Activin receptor type-1-like (Acvrl1) in Mus musculus [Q61288]

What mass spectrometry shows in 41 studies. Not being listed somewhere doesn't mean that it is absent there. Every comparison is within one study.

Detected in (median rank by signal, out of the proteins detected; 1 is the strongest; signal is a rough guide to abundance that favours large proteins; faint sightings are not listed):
• bEnd.3 cells; no. 1700 of 5300 (2 studies, 1600 to 1700)
• lung; no. 2400 of 6300 (13 studies, middle half 1700 to 3100)
• cerebral microvessels; no. 1500 of 2300 (1 study)
• brain endothelial cells; no. 2900 of 6400 (2 studies, 2800 to 3000)
• glomerular endothelial cells; no. 2400 of 4000 (1 study)
• glomeruli; no. 4000 of 9700 (1 study)
• γδT17 cells; no. 3400 of 6100 (1 study)
• kidney glomerulus; no. 4200 of 8800 (1 study)
• lung tumor; no. 3400 of 5500 (1 study)
• CD8+ T cells; no. 4200 of 7700 (1 study)
• splenic red pulp macrophages; no. 4100 of 6400 (1 study)
• MutuDC cells; no. 4300 of 6400 (1 study)
• gonadal white adipocytes; no. 5100 of 7600 (1 study)

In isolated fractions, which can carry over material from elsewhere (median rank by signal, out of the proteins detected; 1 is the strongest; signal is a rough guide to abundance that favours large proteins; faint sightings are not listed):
• dermal microvascular endothelial cells, extracellular vesicles; no. 290 of 3300 (1 study)
• B16-F1R2 cells, extracellular vesicles; no. 400 of 1500 (1 study)
• T-cell blasts, T-cell immunological synaptosomes; no. 960 of 3300 (1 study)
• lung, nuclear extract; no. 1700 of 7400 (1 study)
• bone marrow, membranes; no. 2000 of 8900 (1 study)
• small intestinal epithelial cells, membranes; no. 1700 of 6400 (1 study)
• brain microvessels, microvascular fragments; no. 2200 of 9100 (1 study)

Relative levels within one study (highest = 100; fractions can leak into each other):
• lung 100, spleen 26, subcutaneous white adipose tissue 22, gonadal adipose tissue 17, down to stomach 13

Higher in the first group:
• cytoplasmic fraction of bone marrow cells from INR leukemic mice co-cultured with bone marrow endothelial cells; Compound 27 Elovl1 inhibitor (5 days) vs vehicle: 1.7× (n=3)
• membrane fraction of bone marrow cells from INR leukemic mice co-cultured with bone marrow endothelial cells; Compound 27 Elovl1 inhibitor (7 days) vs vehicle: 2× (n=3)
• mouse MH22a hepatoma cells; tirapazamine-resistant subline (kept in 5 µM tirapazamine) vs parental line: 1.4× (n=3)

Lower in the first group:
• bone marrow-derived macrophages differentiated in vitro with M-CSF from C57BL/6J mice; LPS plus dexamethasone vs LPS alone (24 h): 2.1× (n=4)
• Hoxb8-immortalized myeloid progenitors from C57BL/6 mice differentiated into macrophages in culture; CCDC134 knockout vs control sgRen: 1.6× (n=4)
• lung tissue of mice; bleomycin vs saline, in Vcan heterozygous mice: 1.8× (n=3)
• allograft tumors of mouse melanoma cells grown in C57BL/6 mice; Ndufs4 knockout vs non-targeting control: 1.3× (n=4)
• MutuDC dendritic cell line from mouse; CpG vs mock: quantified only in mock (n=3)
• murine T cells; IRE1 knockout vs wild type: 2× (n=3)

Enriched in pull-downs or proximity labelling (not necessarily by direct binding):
• streptavidin pull-downs of V5-FZD4-BioID from mouse bEnd.3 brain endothelial cells vs streptavidin pull-downs of GFP-BioID from mouse bEnd.3 brain endothelial cells; FZD4-BioID pull-down vs GFP-BioID pull-down: 4.2× (n=2)

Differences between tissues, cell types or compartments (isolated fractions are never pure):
• Mus musculus nuclear extract; lung vs liver, ZT7: quantified only in Lung ZT7 (n=3)
• Mus musculus nuclear extract; lung vs liver, ZT10: quantified only in Lung ZT10 (n=3)
• Mus musculus; mesangial cells vs endothelial cells: 1.5× lower (n=5)
• Mus musculus; podocytes vs endothelial cells: quantified only in endothelial (n=5)
• Mus musculus T-cell blasts; TIS vs parental cell lysate: quantified only in CD4 TIS (n=3)
• Mus musculus T-cell blasts; exosomes vs parental cell lysate: quantified only in CD4 exosomes (n=3)

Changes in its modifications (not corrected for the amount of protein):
• S154 phosphorylation (Q61288): mouse 3T3-L1 adipocytes differentiated in culture; TNF vs untreated, both insulin-stimulated: 3.5× higher (n=4)